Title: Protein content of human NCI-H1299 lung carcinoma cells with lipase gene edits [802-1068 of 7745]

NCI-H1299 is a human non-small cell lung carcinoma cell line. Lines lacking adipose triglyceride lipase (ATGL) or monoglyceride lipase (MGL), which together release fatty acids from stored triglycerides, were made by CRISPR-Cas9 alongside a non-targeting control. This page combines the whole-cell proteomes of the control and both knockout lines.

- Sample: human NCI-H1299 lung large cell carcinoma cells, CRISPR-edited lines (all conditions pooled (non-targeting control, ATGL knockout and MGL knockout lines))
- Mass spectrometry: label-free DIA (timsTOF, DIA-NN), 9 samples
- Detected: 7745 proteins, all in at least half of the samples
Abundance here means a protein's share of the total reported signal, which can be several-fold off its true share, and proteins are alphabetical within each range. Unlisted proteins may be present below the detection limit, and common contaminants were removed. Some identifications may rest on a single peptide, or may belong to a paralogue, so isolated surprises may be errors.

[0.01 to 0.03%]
gene name	protein name
ABCE1	ATP-binding cassette sub-family E member 1
ACAT2	Acetyl-CoA acetyltransferase, cytosolic
ACIN1	Apoptotic chromatin condensation inducer in the nucleus
ACO2	Aconitate hydratase, mitochondrial
ACSL3	Fatty acid CoA ligase Acsl3
AK6	Adenylate kinase isoenzyme 6
ALDOC	Fructose-bisphosphate aldolase C
ANXA11	Annexin A11
ANXA4	Annexin A4
AP1G1	AP-1 complex subunit gamma-1
AP2M1	AP-2 complex subunit mu
AP2S1	AP-2 complex subunit sigma
APEH	Acylamino-acid-releasing enzyme
ARHGAP1	Rho GTPase-activating protein 1
ARL6IP5	PRA1 family protein 3
ARPC2	Actin-related protein 2/3 complex subunit 2
ARPC5	Actin-related protein 2/3 complex subunit 5
ASPH	Aspartyl/asparaginyl beta-hydroxylase
ATP1A1	Sodium/potassium-transporting ATPase subunit alpha-1
ATP5MF	ATP synthase F(0) complex subunit f, mitochondrial
BAG2	BAG family molecular chaperone regulator 2
BAG6	Large proline-rich protein BAG6
BCAP31	B-cell receptor-associated protein 31
BLM	RecQ-like DNA helicase BLM
BLVRA	Biliverdin reductase A
BRIX1	Ribosome biogenesis protein BRX1 homolog
BYSL	Bystin
C11orf68	UPF0696 protein C11orf68
C11orf98	Uncharacterized protein C11orf98
CAB39	Calcium-binding protein 39
CAPN1	Calpain-1 catalytic subunit
CBX1	Chromobox protein homolog 1
CCAR2	Cell cycle and apoptosis regulator protein 2
CCDC124	Coiled-coil domain-containing protein 124
CDC5L	Cell division cycle 5-like protein
CHCHD2	Coiled-coil-helix-coiled-coil-helix domain-containing protein 2
CISD2	CDGSH iron-sulfur domain-containing protein 2
CKAP5	Cytoskeleton-associated protein 5
CLNS1A	Methylosome subunit pICln
CLTB	Clathrin light chain B
COPG1	Coatomer subunit gamma-1
COX20	Cytochrome c oxidase assembly protein COX20, mitochondrial
COX7C	Cytochrome c oxidase subunit 7C, mitochondrial
CPNE1	Copine-1
CRKL	Crk-like protein
CRYZ	Quinone oxidoreductase
CSDE1	Cold shock domain-containing protein E1
CSTF2	Cleavage stimulation factor subunit 2
CTBP1	C-terminal-binding protein 1
CTNNBL1	Beta-catenin-like protein 1
CYFIP1	Cytoplasmic FMR1-interacting protein 1
DAZAP1	DAZ-associated protein 1
DBN1	Drebrin
DCTN3	Dynactin subunit 3
DDB1	DNA damage-binding protein 1
DDX23	Probable ATP-dependent RNA helicase DDX23
DDX27	Probable ATP-dependent RNA helicase DDX27
DDX39A	ATP-dependent RNA helicase DDX39A
DDX56	Probable ATP-dependent RNA helicase DDX56
DDX6	Probable ATP-dependent RNA helicase DDX6
DECR1	2,4-dienoyl-CoA reductase [(3E)-enoyl-CoA-producing], mitochondrial
DENR	Density-regulated protein
DIS3	Exosome complex exonuclease RRP44
DLAT	Dihydrolipoyllysine-residue acetyltransferase component of pyruvate dehydrogenase complex, mitochondrial
DLD	Dihydrolipoyl dehydrogenase, mitochondrial
DNAJA1	DnaJ homolog subfamily A member 1
DNAJC9	DnaJ homolog subfamily C member 9
DNM2	Dynamin-2
DPM1	Dolichol-phosphate mannosyltransferase subunit 1
DRG2	Developmentally-regulated GTP-binding protein 2
DSG2	Desmoglein-2
DYNC1I2	Cytoplasmic dynein 1 intermediate chain 2
DYNC1LI1	Cytoplasmic dynein 1 light intermediate chain 1
EBNA1BP2	Probable rRNA-processing protein EBP2
ECHS1	Enoyl-CoA hydratase, mitochondrial
ECPAS	Proteasome adapter and scaffold protein ECM29
EFHD2	EF-hand domain-containing protein D2
EIF1	Eukaryotic translation initiation factor 1
EIF1AX	Eukaryotic translation initiation factor 1A, X-chromosomal
EIF2A	Eukaryotic translation initiation factor 2A
EIF3D	Eukaryotic translation initiation factor 3 subunit D
EIF3F	Eukaryotic translation initiation factor 3 subunit F
EIF3I	Eukaryotic translation initiation factor 3 subunit I
EIF3J	Eukaryotic translation initiation factor 3 subunit J
ELOB	Elongin-B
ELOC	Elongin-C
EMG1	Ribosomal RNA small subunit methyltransferase NEP1
EML5	Echinoderm microtubule-associated protein-like 5
EPB41L2	Band 4.1-like protein 2
ESD	S-formylglutathione hydrolase
ESYT1	Extended synaptotagmin-1
ETFB	Electron transfer flavoprotein subunit beta
ETHE1	Persulfide dioxygenase ETHE1, mitochondrial
EXOSC6	Exosome complex component MTR3
FAF2	FAS-associated factor 2
FTSJ3	pre-rRNA 2'-O-ribose RNA methyltransferase FTSJ3
FUBP3	Far upstream element-binding protein 3
G3BP2	Ras GTPase-activating protein-binding protein 2
GAPVD1	GTPase-activating protein and VPS9 domain-containing protein 1
GCA	Grancalcin
GGH	Gamma-glutamyl hydrolase
GNPDA1	Glucosamine-6-phosphate deaminase 1
GORASP2	Golgi reassembly-stacking protein 2
HAS1	Hyaluronan synthase 1
HDAC2	Histone deacetylase 2
HEATR1	HEAT repeat-containing protein 1
HM13	Signal peptide peptidase
HNRNPH3	Heterogeneous nuclear ribonucleoprotein H3
HNRNPUL2	Heterogeneous nuclear ribonucleoprotein U-like protein 2
HSPA14	Heat shock 70 kDa protein 14
HSPA4L	Heat shock 70 kDa protein 4L
ISOC1	Isochorismatase domain-containing protein 1
JPT1	Jupiter microtubule associated homolog 1
JPT2	Jupiter microtubule associated homolog 2
KIF5B	Kinesin-1 heavy chain
KLC1	Kinesin light chain 1
KPNA4	Importin subunit alpha-3
LMAN1	Protein ERGIC-53
LMNB2	Lamin-B2
LRRC40	Leucine-rich repeat-containing protein 40
LSM4	U6 snRNA-associated Sm-like protein LSm4
LSM7	U6 snRNA-associated Sm-like protein LSm7
LUC7L2	Putative RNA-binding protein Luc7-like 2
MAGED2	Melanoma-associated antigen D2
MAGOH/MAGOHB	Protein mago nashi homolog
MAP2K3	Dual specificity mitogen-activated protein kinase kinase 3
MAPK9	Mitogen-activated protein kinase 9
MARCKS	Myristoylated alanine-rich C-kinase substrate
MAT2B	Methionine adenosyltransferase 2 subunit beta
MDC1	Mediator of DNA damage checkpoint protein 1
MDN1	Midasin
ME2	NAD-dependent malic enzyme, mitochondrial
MRPL15	Large ribosomal subunit protein uL15m
MRPL19	Large ribosomal subunit protein bL19m
MRPS23	Small ribosomal subunit protein mS23
MT-ATP6	ATP synthase F(0) complex subunit a
MTPN	Myotrophin
MYDGF	Myeloid-derived growth factor
MYH10	Myosin-10
MYO1C	Unconventional myosin-Ic
NAA15	N-alpha-acetyltransferase 15, NatA auxiliary subunit
NAT10	RNA cytidine acetyltransferase
NCAPD2	Condensin complex subunit 1
NDUFA2	NADH dehydrogenase [ubiquinone] 1 alpha subcomplex subunit 2
NDUFA8	NADH dehydrogenase [ubiquinone] 1 alpha subcomplex subunit 8
NDUFAB1	Acyl carrier protein, mitochondrial
NDUFAF2	NADH dehydrogenase [ubiquinone] 1 alpha subcomplex assembly factor 2
NDUFS2	NADH dehydrogenase [ubiquinone] iron-sulfur protein 2, mitochondrial
NDUFS7	NADH dehydrogenase [ubiquinone] iron-sulfur protein 7, mitochondrial
NHERF1	Na(+)/H(+) exchange regulatory cofactor NHE-RF1
NOB1	RNA-binding protein NOB1
NRDC	Nardilysin
NSUN2	RNA cytosine C(5)-methyltransferase NSUN2
NUDCD1	NudC domain-containing protein 1
OGDH	2-oxoglutarate dehydrogenase complex component E1
PABPN1	Polyadenylate-binding protein 2
PAPSS2	Bifunctional 3'-phosphoadenosine 5'-phosphosulfate synthase 2
PBK	Lymphokine-activated killer T-cell-originated protein kinase
PDCD11	Protein RRP5 homolog
PDCD6	Programmed cell death protein 6
PDHB	Pyruvate dehydrogenase E1 component subunit beta, mitochondrial
PDIA4	Protein disulfide-isomerase A4
PES1	Pescadillo homolog
PFAS	Phosphoribosylformylglycinamidine synthase
PFDN4	Prefoldin subunit 4
PIN4	Peptidyl-prolyl cis-trans isomerase NIMA-interacting 4
PITPNB	Phosphatidylinositol transfer protein beta isoform
PLP2	Proteolipid protein 2
PNPO	Pyridoxine-5'-phosphate oxidase
POLR1C	DNA-directed RNA polymerases I and III subunit RPAC1
POTEI	POTE ankyrin domain family member I
PPA2	Inorganic pyrophosphatase 2, mitochondrial
PPAT	Amidophosphoribosyltransferase
PPME1	Protein phosphatase methylesterase 1
PPP2CA	Serine/threonine-protein phosphatase 2A catalytic subunit alpha isoform
PRAF2	PRA1 family protein 2
PRDX4	Peroxiredoxin-4
PREP	Prolyl endopeptidase
PRKAA1	5'-AMP-activated protein kinase catalytic subunit alpha-1
PRKAR2A	cAMP-dependent protein kinase type II-alpha regulatory subunit
PROCR	Endothelial protein C receptor
PSIP1	PC4 and SFRS1-interacting protein
PSMB3	Proteasome subunit beta type-3
PSMB4	Proteasome subunit beta type-4
PSMB5	Proteasome subunit beta type-5
PSMB6	Proteasome subunit beta type-6
PSMD12	26S proteasome non-ATPase regulatory subunit 12
PSMD13	26S proteasome non-ATPase regulatory subunit 13
PSMD3	26S proteasome non-ATPase regulatory subunit 3
PSMD4	26S proteasome non-ATPase regulatory subunit 4
PSMD7	26S proteasome non-ATPase regulatory subunit 7
PSMD9	26S proteasome non-ATPase regulatory subunit 9
PSME3	Proteasome activator complex subunit 3
PTPA	Serine/threonine-protein phosphatase 2A activator
QKI	KH domain-containing RNA-binding protein QKI
RAB18	Ras-related protein Rab-18
RAB5C	Ras-related protein Rab-5C
RANGAP1	Ran GTPase-activating protein 1
RBBP4	Histone-binding protein RBBP4
RBM8A	RNA-binding protein 8A
RDH11	Retinol dehydrogenase 11
RFC2	Replication factor C subunit 2
RFC4	Replication factor C subunit 4
RHOC	Rho-related GTP-binding protein RhoC
RMDN1	Regulator of microtubule dynamics protein 1
RNMT	mRNA cap guanine-N(7) methyltransferase
RNPEP	Aminopeptidase B
RNPS1	RNA-binding protein with serine-rich domain 1
RSU1	Ras suppressor protein 1
RTCB	RNA-splicing ligase RtcB homolog
S100A13	Protein S100-A13
SAE1	SUMO-activating enzyme subunit 1
SCD	Stearoyl-CoA desaturase
SCFD1	Sec1 family domain-containing protein 1
SEC31A	Protein transport protein Sec31A
SERPINE1	Plasminogen activator inhibitor 1
SF3A1	Splicing factor 3A subunit 1
SF3B6	Splicing factor 3B subunit 6
SFXN1	Sideroflexin-1
SGTA	Small glutamine-rich tetratricopeptide repeat-containing protein alpha
SH3BGRL3	SH3 domain-binding glutamic acid-rich-like protein 3
SH3GL1	Endophilin-A2
SKP1	S-phase kinase-associated protein 1
SLC25A1	Tricarboxylate transport protein, mitochondrial
SLC2A1	Solute carrier family 2, facilitated glucose transporter member 1
SLK	STE20-like serine/threonine-protein kinase
SMAP1	Stromal membrane-associated protein 1
SMARCC2	SWI/SNF complex subunit SMARCC2
SMC1A	Structural maintenance of chromosomes protein 1A
SNRPA	U1 small nuclear ribonucleoprotein A
SNRPGP15/SNRPG	Putative small nuclear ribonucleoprotein G-like protein 15
SNW1	SNW domain-containing protein 1
SNX2	Sorting nexin-2
SNX3	Sorting nexin-3
SRP68	Signal recognition particle subunit SRP68
SRRT	Serrate RNA effector molecule homolog
SRSF10	Serine/arginine-rich splicing factor 10
SRSF11	Serine/arginine-rich splicing factor 11
SSB	Lupus La protein
STAU1	Double-stranded RNA-binding protein Staufen homolog 1
SYPL1	Synaptophysin-like protein 1
TBL3	Transducin beta-like protein 3
TCERG1	Transcription elongation regulator 1
TCOF1	Treacle protein
TFAM	Transcription factor A, mitochondrial
THRAP3	Thyroid hormone receptor-associated protein 3
TIAL1	Nucleolysin TIAR
TMX1	Thioredoxin-related transmembrane protein 1
TOMM34	Mitochondrial import receptor subunit TOM34
TOP2A	DNA topoisomerase 2-alpha
TPD52	Tumor protein D52
TPM4	Tropomyosin alpha-4 chain
TWF1	Twinfilin-1
TXNDC9	Thioredoxin domain-containing protein 9
TXNRD1	Thioredoxin reductase 1, cytoplasmic
UBR4	E3 ubiquitin-protein ligase UBR4
UBXN1	UBX domain-containing protein 1
UGDH	UDP-glucose 6-dehydrogenase
UQCRC1	Cytochrome b-c1 complex subunit 1, mitochondrial
VMA21	Vacuolar ATPase assembly integral membrane protein VMA21
VPS26A	Vacuolar protein sorting-associated protein 26A
WDR18	WD repeat-containing protein 18
XPO1	Exportin-1
YWHAB	14-3-3 protein beta/alpha
YWHAH	14-3-3 protein eta
ZNRD2	Protein ZNRD2
ZYX	Zyxin